## SCCPDH (Saccharopine dehydrogenase-like oxidoreductase), Sus scrofa

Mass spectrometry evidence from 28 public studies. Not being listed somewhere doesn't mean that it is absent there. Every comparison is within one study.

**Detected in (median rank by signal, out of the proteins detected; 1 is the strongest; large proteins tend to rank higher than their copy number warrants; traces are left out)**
sperm	no. 93 of 1500 (2 studies, 77 to 110)
sperm	no. 130 of 1700 (1 study)
oocytes	no. 410 of 1700 (1 study)
pituitary gland	no. 790 of 6400 (1 study)
caudate nucleus	no. 750 of 5100 (1 study)
left ventricle	no. 860 of 5000 (1 study)
heart	no. 650 of 2400 (1 study)
left atrium	no. 1000 of 5200 (1 study)
right ventricle	no. 1100 of 5000 (1 study)
right atrium	no. 1100 of 5200 (1 study)
pancreas	no. 1200 of 6500 (2 studies, 1200 to 1300)
anterior pituitary cells	no. 1300 of 6400 (1 study)
cerebral cortex	no. 1100 of 4600 (1 study)
heart left ventricle	no. 840 of 2400 (2 studies, 750 to 930)
liver	no. 1100 of 3700 (2 studies, 1000 to 1100)
pancreatic ductal organoids	no. 1600 of 8300 (1 study)
vocal fold	no. 720 of 1600 (1 study)
lung	no. 1400 of 6100 (1 study)
longissimus dorsi muscle	no. 1500 of 5100 (1 study)
jejunum	no. 1300 of 3500 (1 study)
stomach pylorus	no. 1300 of 3000 (1 study)
proximal colon	no. 1400 of 3500 (1 study)
kidney	no. 1400 of 3300 (1 study)
lung	no. 1800 of 4600 (1 study)
skeletal muscle	no. 1500 of 3000 (1 study)
duodenum	no. 1800 of 3500 (1 study)
lung lower lobe	no. 2000 of 3200 (1 study)
ileum	no. 2200 of 3300 (1 study)
cecum	no. 2400 of 3500 (1 study)
granulosa cells	no. 2500 of 3700 (2 studies, 2100 to 2800)
endometrium	no. 2900 of 5100 (1 study)

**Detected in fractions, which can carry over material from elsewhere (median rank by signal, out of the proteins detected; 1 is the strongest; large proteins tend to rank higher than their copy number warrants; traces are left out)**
gastric parietal cells, tubulovesicles	no. 640 of 2400 (1 study)

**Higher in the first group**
6 months vs 0 months old, large-body Lijiang pigs — longissimus dorsi muscle of large-body Lijiang pigs — 1.6-fold (n=3)
6 months vs 0 months old, small-body Lijiang pigs — longissimus dorsi muscle of small-body Lijiang pigs — 1.6-fold (n=3)